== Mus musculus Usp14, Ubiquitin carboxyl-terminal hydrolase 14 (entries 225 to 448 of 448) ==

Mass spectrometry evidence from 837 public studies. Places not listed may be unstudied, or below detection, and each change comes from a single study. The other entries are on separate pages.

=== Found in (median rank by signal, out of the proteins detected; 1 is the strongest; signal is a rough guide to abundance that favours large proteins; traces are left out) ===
• cortical cultures [no. 1100 of 4200 (1 study)]
• brown adipose tissue [no. 1000 of 3800 (12 studies, middle half 910 to 1100)]
• heart left ventricle [no. 890 of 2900 (7 studies, 780 to 1100)]
• blood basophils [no. 1000 of 3700 (1 study)]
• ileum [no. 1000 of 3800 (2 studies, 800 to 1300)]
• calvarial osteoblasts [no. 1200 of 4800 (1 study)]
• forebrain excitatory neurons [no. 1100 of 4700 (1 study)]
• jejunum [no. 1200 of 5400 (3 studies, 1200 to 1300)]
• cortico-hippocampal neurons [no. 1000 of 3800 (1 study)]
• calvaria [no. 1100 of 4600 (1 study)]
• glomeruli [no. 1700 of 9700 (1 study)]
• medial prefrontal cortex [no. 840 of 2400 (1 study)]
• cecum [no. 1100 of 4200 (1 study)]
• alveolar type 2 cells [no. 1000 of 3700 (1 study)]
• KPK cells [no. 1000 of 3700 (1 study)]
• Paneth cells (Mus musculus with Salmonella enterica) [no. 1200 of 4600 (1 study)]
• pancreatic islets [no. 1300 of 5700 (6 studies, 630 to 1800)]
• Paneth cells [no. 1200 of 4600 (1 study)]
• distal colon [no. 1300 of 6000 (1 study)]
• gonadal adipose tissue [no. 1400 of 6400 (1 study)]
• astrocytes [no. 1400 of 6800 (2 studies, 1400 to 1500)]
• aorta [no. 1100 of 4000 (4 studies, 820 to 1500)]
• C2C12 myoblasts [no. 730 of 1700 (1 study)]
• proximal colon [no. 1400 of 5900 (1 study)]
• liver [no. 1200 of 4800 (87 studies, middle half 1000 to 1400)]
• tail tendon [no. 860 of 2300 (1 study)]
• suprachiasmatic nucleus [no. 700 of 1500 (1 study)]
• 1-cell embryo [no. 810 of 2000 (2 studies, 730 to 890)]
• peritoneal exudate cells [no. 1300 of 4700 (1 study)]
• tear fluid [no. 660 of 1300 (2 studies)]
• stomach [no. 1600 of 7700 (3 studies, 1200 to 1800)]
• forebrain [no. 1300 of 4700 (2 studies, 920 to 1600)]
• lung [no. 1300 of 5000 (21 studies, middle half 1100 to 1600)]
• subcutaneous white adipose tissue [no. 1500 of 6100 (3 studies, 840 to 1700)]
• fetal liver HSPCs [no. 1200 of 3800 (1 study)]
• renal proximal tubule cells [no. 860 of 2000 (1 study)]
• lymph node fibroblastic reticular cells [no. 1000 of 2800 (1 study)]
• splenic CD4+ T cells [no. 780 of 1700 (1 study)]
• cortical projection neurons [no. 720 of 1400 (1 study)]
• motor cortex [no. 870 of 2100 (1 study)]
• reprogrammed hepatocytes [no. 1200 of 3800 (1 study)]
• intestine [no. 1500 of 6000 (4 studies, 1300 to 2000)]
• cerebellum [no. 1200 of 3600 (11 studies, middle half 1000 to 1400)]
• naive CD8+ T cells [no. 1300 of 4700 (2 studies, 930 to 1700)]
• kidney glomerulus [no. 1800 of 8800 (1 study)]
• liver endothelial cells [no. 1200 of 4100 (1 study)]
• synovial fluid [no. 860 of 2000 (1 study)]
• bone marrow stromal cells [no. 550 of 800 (1 study)]
• naive CD4+ T cells [no. 1200 of 3500 (4 studies, 640 to 1600)]
• submandibular gland [no. 1200 of 3900 (1 study)]
• colon [no. 1100 of 3300 (12 studies, middle half 1000 to 1300)]
• RIL-175 cells [no. 870 of 1900 (1 study)]
• prostate [no. 1100 of 3100 (2 studies)]
• pancreatic cancer cells [no. 1700 of 7100 (1 study)]
• bone marrow-derived dendritic cells (Mus musculus with Murine coronavirus) [no. 1000 of 2600 (1 study)]
• small intestine epithelium [no. 1300 of 4200 (2 studies, 1200 to 1500)]
• LSK hematopoietic stem and progenitor cells [no. 810 of 1500 (1 study)]
• retina [no. 1100 of 3100 (13 studies, middle half 960 to 1300)]
• aortic root [no. 1000 of 2400 (1 study)]
• nucleus accumbens [no. 830 of 1500 (3 studies, 580 to 920)]
• hepatocellular carcinoma tumor [no. 710 of 1100 (1 study)]
• large intestine [no. 1800 of 7300 (1 study)]
• colon absorptive progenitor cells [no. 870 of 1600 (1 study)]
• sperm [no. 1400 of 4200 (3 studies, 1200 to 1700)]
• colon crypt stem cells [no. 860 of 1600 (1 study)]
• lacrimal gland [no. 850 of 1500 (1 study)]
• colonic mucus [no. 870 of 1500 (1 study)]
• metaphase II oocytes [no. 900 of 1600 (1 study)]
• hepatocytes [no. 1400 of 3900 (5 studies, 590 to 2900)]
• dorsal root ganglion macrophages [no. 970 of 1900 (1 study)]
• back skin [no. 1400 of 3600 (1 study)]
• hematopoietic stem cells [no. 890 of 1500 (3 studies, 600 to 1400)]
• ventral mesencephalon [no. 880 of 1500 (1 study)]
• splenic red pulp macrophages [no. 1900 of 6400 (1 study)]
• glomerular endothelial cells [no. 1500 of 4000 (1 study)]
• kidney [no. 1700 of 5200 (23 studies, middle half 1300 to 1900)]
• medial forebrain bundle [no. 900 of 1500 (1 study)]
• cerebrospinal fluid [no. 1300 of 2800 (1 study)]
• mesangial cells [no. 1400 of 3500 (1 study)]
• colon enterocytes [no. 930 of 1500 (1 study)]
• sublingual gland [no. 1500 of 3900 (1 study)]
• caudate putamen [no. 940 of 1500 (1 study)]
• forepaw [no. 1400 of 3500 (1 study)]
• Hoxb8-derived neutrophils [no. 1500 of 3900 (1 study)]
• saliva [no. 1300 of 2700 (1 study)]
• KP-1 cells [no. 1500 of 3600 (1 study)]
• dentate gyrus granule cell layer [no. 1600 of 3700 (1 study)]
• flexor digitorum brevis muscle [no. 1100 of 1700 (1 study)]
• hippocampal CA pyramidal cell layer [no. 1600 of 3800 (1 study)]
• dentate gyrus [no. 1600 of 3800 (2 studies)]
• brain endothelial cells [no. 1700 of 4300 (5 studies, 490 to 2200)]
• hippocampal slice culture [no. 1100 of 1800 (1 study)]
• EpH4 cells [no. 1100 of 1800 (1 study)]
• skin [no. 1400 of 2600 (4 studies, 820 to 1700)]
• aortic arch [no. 1200 of 1900 (2 studies, 1200 to 1300)]
• kidney abscess (Mus musculus with Staphylococcus aureus) [no. 1300 of 2100 (1 study)]
• colon epithelium (Mus musculus with Citrobacter rodentium) [no. 2300 of 6300 (1 study)]
• superior mesenteric artery [no. 1500 of 2400 (1 study)]
• glomerulus [no. 2000 of 4200 (5 studies, 1200 to 2200)]
• kidney (Mus musculus with Mouse kidney parvovirus) [no. 1400 of 2100 (1 study)]
• circle of Willis [no. 2000 of 4000 (1 study)]
• liver-recruited macrophages [no. 2200 of 4600 (1 study)]
• mixed forebrain culture [no. 1900 of 3300 (1 study)]
• intestinal crypts [no. 2000 of 3800 (2 studies, 2000 to 2100)]
• cortical GFP-negative cells [no. 2100 of 3900 (2 studies, 2100 to 2200)]
• kidney tubules [no. 3100 of 6100 (2 studies, 2800 to 3500)]
• hippocampal graft (Homo sapiens with Mus musculus) [no. 4300 of 7600 (1 study)]
• mammary xenograft tumor (Homo sapiens with Mus musculus) [no. 5300 of 8100 (1 study)]

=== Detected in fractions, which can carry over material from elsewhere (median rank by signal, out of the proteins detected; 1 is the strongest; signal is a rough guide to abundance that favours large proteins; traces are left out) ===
• C2C12 cells, cytoplasm [no. 230 of 6900 (1 study)]
• cerebral cortex, cytosol [no. 260 of 8200 (1 study)]
• hippocampus, cytosol [no. 260 of 7800 (1 study)]
• blood plasma, extracellular vesicles [no. 160 of 1500 (1 study)]
• gastrocnemius muscle, soluble fraction [no. 280 of 4300 (1 study)]
• brain and spinal cord, myelin [no. 290 of 4400 (1 study)]
• embryonic fibroblasts, cytoplasm [no. 190 of 2000 (1 study)]
• MH-S cells, extracellular vesicles [no. 330 of 4300 (1 study)]
• C2C12 cells, nucleus [no. 460 of 5800 (1 study)]
• gonadal white adipocytes, culture medium [no. 530 of 6900 (1 study)]
• bone marrow, cytoplasm [no. 550 of 7300 (1 study)]
• liver, extracellular matrix [no. 350 of 2800 (1 study)]
• embryonic stem cells, cytosol [no. 400 of 3300 (1 study)]
• RAW264.7 cells, culture medium [no. 190 of 680 (1 study)]
• retina, membranes [no. 540 of 4200 (1 study)]
• small intestinal epithelial cells, cytosol [no. 590 of 4900 (1 study)]
• bone marrow-derived macrophages, culture medium [no. 320 of 1200 (1 study)]
• cortical neurons, membranes [no. 410 of 1900 (1 study)]
• fibroblasts, culture medium [no. 410 of 1900 (2 studies, 390 to 430)]
• cortical neuron neurites, neurites [no. 640 of 4500 (1 study)]
• pancreatic cancer cells, culture medium [no. 510 of 2800 (1 study)]
• bone marrow neutrophils, neutrophil extracellular traps [no. 660 of 4600 (1 study)]
• primary myoblasts, cytoplasm [no. 600 of 3800 (1 study)]
• brain endothelial cells, culture medium [no. 430 of 2000 (1 study)]
• cerebral cortex, synaptosomes [no. 810 of 6400 (2 studies, 660 to 960)]
• liver, post-nuclear supernatant [no. 620 of 3800 (1 study)]
• cancer-associated fibroblasts, culture medium [no. 590 of 3400 (1 study)]
• bone marrow neutrophils, neutrophil extracellular traps (Mus musculus with SFTS virus) [no. 660 of 4200 (1 study)]
• embryonic fibroblasts, membranes [no. 620 of 3700 (1 study)]
• stem cells, chromatin [no. 680 of 4300 (1 study)]
• hepatocytes, culture medium [no. 390 of 1400 (1 study)]
• skeletal muscle, cytosol [no. 400 of 1500 (1 study)]
• MC38 cells, culture medium [no. 450 of 1800 (1 study)]
• cerebral cortex, synaptoneurosomes [no. 1100 of 8600 (1 study)]
• intestinal organoids, mitochondria [no. 600 of 2700 (1 study)]
• frontal cortex, synaptosomes [no. 640 of 3000 (1 study)]
• brain microvessels, microvascular fragments [no. 1100 of 9100 (1 study)]
• astrocytes, culture medium [no. 700 of 3400 (1 study)]
• cortical neuron soma, soma [no. 960 of 5800 (1 study)]
• hippocampus, synaptosomes [no. 940 of 5000 (3 studies, 820 to 1300)]
• liver, cytoplasm [no. 1100 of 6600 (1 study)]
• E0771 LM2 cells, plasma membrane [no. 780 of 3300 (1 study)]
• hepatic stellate cells, cytosol [no. 790 of 3100 (1 study)]
• mesothelial cells, cytosol [no. 930 of 4200 (1 study)]
• embryonic stem cells, nucleus [no. 870 of 3600 (2 studies, 820 to 920)]
• heart, membranes [no. 1000 of 4900 (1 study)]
• RAW264.7 cells, phagosomes [no. 800 of 2800 (1 study)]
• 9091 pancreatic cancer cells, culture medium [no. 810 of 2700 (1 study)]
• heart left ventricle, soluble fraction [no. 980 of 3800 (1 study)]
• skeletal muscle, soluble fraction [no. 880 of 3100 (1 study)]
• brain, synaptoneurosomes [no. 1100 of 4300 (1 study)]
• J774 macrophages, light membranes [no. 920 of 3100 (1 study)]
• epiblast stem cells, chromatin [no. 1100 of 4000 (1 study)]
• liver, membranes [no. 1000 of 3400 (1 study)]
• embryonic stem cells, chromatin [no. 1600 of 7900 (1 study)]
• brain endothelial cells, extracellular vesicles [no. 1300 of 4900 (1 study)]
• striatum, synaptosomes [no. 1600 of 7800 (1 study)]
• small intestinal epithelial cells, membranes [no. 1900 of 6400 (1 study)]
• bone marrow, membranes [no. 2400 of 8500 (1 study)]

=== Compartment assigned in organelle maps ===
• cytosol [RAW264.7 cells]
• cytoplasm [liver]

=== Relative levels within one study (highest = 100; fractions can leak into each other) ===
• blastocyst 100, morula 44, 8-cell embryo 38, 4-cell embryo 35, down to germinal vesicle oocytes 24
• brain 100, liver 88, kidney 48
• thymus 100, spleen 70, lung 24, kidney 5
• BV-2 cells 100, cultured microglia 64, microglia 28
• brain 100, liver 93, kidney 56
• bone marrow 100, skeletal muscle 97, brain 92, spleen 78, down to kidney 39
• fractions of neural stem cells: cytosol 100, whole 50, nucleus 9
• fractions of 4T1 cells: small extracellular vesicles 100, large extracellular vesicles 94, blebbisomes 68, 2800 g pellet 51, down to motile vesicles 27

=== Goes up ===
• B cells purified from lymph nodes of adult C57BL/6 mice | anti-IgM (40 h) vs naive | 1.5x (n=3)
• B cells purified from lymph nodes of adult C57BL/6 mice | anti-IgM + anti-CD40 (40 h) vs naive | 1.6x (n=3)
• blood plasma of haptoglobin-knockout mice | 5 days after Trypanosoma brucei brucei infection vs before infection, in haptoglobin-knockout mice | 2.8x (n=4)
• CD8+ T cells from wild-type mice | CD3/CD28 stimulation for 48 h vs not stimulated, Foxk1 knockout | 1.6x (n=4)
• isolated colonic epithelial cells of mice | epithelial Dhps deletion vs floxed control, both infected with Citrobacter rodentium | 2.1x (n=3)
• heart of young mice | cardiac-specific Cox10 knockout vs wild type | 1.3x (n=5)
• kidney of adult mice | unilateral ureteral obstruction vs sham operation | 1.7x (n=5)
• livers of 5-week-old HyD-LIR flox/flox mice | hepatocyte-specific HyD-LIR-Venus expression (Alb-Cre) vs HyD-LIR flox/flox control without Cre | 1.5x
• cytoplasmic fraction of livers from 3-month-old C57BL/6 mice | hepatocyte-specific Atg7 knockout vs control | 1.7x
• primary hepatocytes isolated from liver of adult male C57BL/6NTac mice and 2D-cultured vs liver of adult male C57BL/6NTac mice | 24 h 2D culture of primary hepatocytes vs whole liver | 1.8x (n=8)

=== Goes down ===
• brain of mice | aged vs postnatal day 25 | 2.9x (n=3)
• brown adipose tissue of mice | 12 weeks high-fat diet vs chow diet, in wild type | 1.4x (n=4)
• mouse embryonic fibroblasts and early iPSC colonies during reprogramming with Yamanaka factors | CYLD-deficient vs wild-type, day 4 of reprogramming | 1.5x (n=3)
• conditioned Opti-MEM medium (secretome) of doxycycline-induced Cas9 mouse embryonic fibroblasts | Dmxl1 and Dmxl2 double knockout vs control sgRNA | 1.9x (n=5)
• ribosome-associated proteins enriched by RAPIDASH from mouse E14 embryonic stem cells vs ribosome-containing sucrose cushion pellet from mouse E14 embryonic stem cells | RAPIDASH eluate vs sucrose cushion pellet | 1.5x (n=3)
• gastrocnemius muscle of adult male mice | COX10 knockout vs wild type | 1.8x (n=3)
• hearts of mice | AAV wild-type Rbm20 vs PBS, in wild-type mice | 1.4x (n=4)
• NP-40 soluble fraction of left ventricles of 14-17 week old mice | Rbm20 P635L knock-in vs wild type | 1.3x (n=6)
• NP-40 soluble fraction of left ventricles of 14-17 week old mice | Rbm20 R636Q knock-in vs wild type | 1.4x (n=6)
• cytoplasmic fraction of livers from 3-month-old C57BL/6 mice | p62 T352A knock-in vs p62 wild type, both with hepatocyte Atg7 knockout | 1.6x

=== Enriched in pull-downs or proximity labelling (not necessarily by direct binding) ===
• anti-mCherry immunoprecipitates from lentivirally transduced primary cortical neurons of mouse embryos cultured in vitro | β17-mCherry pull-down vs mCherry alone | 6.5x (n=4)
• streptavidin pull-downs from plantar paw skin of adult mice fed biotin water | Advillin-Cre TurboID vs Cre-negative control, both given biotin water | quantified only in TurboID peripheral terminals (n=9)
• streptavidin pull-downs from ventral midbrain of adult mice with APEX2 expressed in dopaminergic neurons | APEX2 labeling vs APEX2-negative control | 3.6x (n=4)

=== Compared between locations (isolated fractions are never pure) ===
• extracellular vesicles from mouse 4T1 breast cancer cells | MoVes vs small EVs | 3.2x lower (n=3)
• extracellular vesicles from mouse 4T1 breast cancer cells | MoVes vs large EVs | 4x lower (n=3)
• Mus musculus | brain capillary fraction vs whole brain lysate | 5.7x lower (n=4)
• Mus musculus | isolated brain endothelial cells vs full brain tissue | 3x lower (n=4)
• Mus musculus | kidney vs brain | 2.1x lower (n=2)
• Mus musculus | kidney vs brain | 1.8x lower (n=2)
• Mus musculus nuclear extract | kidney vs liver, ZT10 | 1.6x lower (n=3)
• Mus musculus | abscess vs cortex, 4 days post infection | quantified only in Abscess 4 dpi (n=3)
• Mus musculus | lung vs kidney | 4.4x higher (n=3)
• Mus musculus nuclear extract | lung vs liver, ZT7 | 2.4x higher (n=3)
• mouse neural stem cells | nucleus vs whole cell input | 5.7x lower (n=4)
• mouse neural stem cells | nucleus vs cytosol | 12x lower (n=4)
• Mus musculus T-cell blasts | TIS vs parental cell lysate | 2.1x lower (n=3)
• Mus musculus T-cell blasts | exosomes vs parental cell lysate | 6.6x lower (n=3)
• Mus musculus T-cell blasts | TIS vs parental cell lysate | 4x lower (n=3)
• Mus musculus T-cell blasts | exosomes vs parental cell lysate | 1.9x lower (n=3)

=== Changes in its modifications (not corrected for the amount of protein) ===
• S222 phosphorylation (Q9JMA1): ULK1/ULK2 double knockout mouse embryonic fibroblasts | HBSS starvation (1 h) vs fed DMEM, in ULK1-re-expressing cells | 2.1x higher (n=5)
• S393 phosphorylation (Q9JMA1): mouse Ba/F3 pro-B cells expressing JAK2 | JAK2 V617F vs wild-type JAK2, both untreated | 1.9x lower (n=4)
• S393 phosphorylation (Q9JMA1): quiescent primary lung fibroblasts from mice, grown to confluence in culture | 450 mOsm/l medium vs 350 mOsm/l control, both at 37 °C | 1.4x lower (n=2)
• S393 phosphorylation (Q9JMA1): quiescent primary lung fibroblasts from mice, grown to confluence in culture | 32 °C vs 37 °C, both in 350 mOsm/l medium | 1.4x lower (n=2)
• T235 phosphorylation (Q9JMA1): mouse Ba/F3 pro-B cells expressing JAK2 V617F | Ybx1 shRNA knockdown vs non-targeting shRNA | quantified only in shNT control (n=4)
• T235 phosphorylation (Q9JMA1): quiescent primary lung fibroblasts from mice, grown to confluence in culture | 32 °C vs 37 °C, both in 350 mOsm/l medium | 1.6x lower (n=2)
• T235 phosphorylation (Q9JMA1): mouse NIH3T3 cell clones stably expressing human Erk1 | day 3 vs day 1 after plating, Erk1 R84H | 2.7x lower (n=3)
• Y416 phosphotyrosine (Q9JMA1): mouse NMuMG mammary epithelial cells stably expressing the indicated construct | Fgfr2 lacking exon 18 vs full-length Fgfr2 | 2.1x higher (n=3)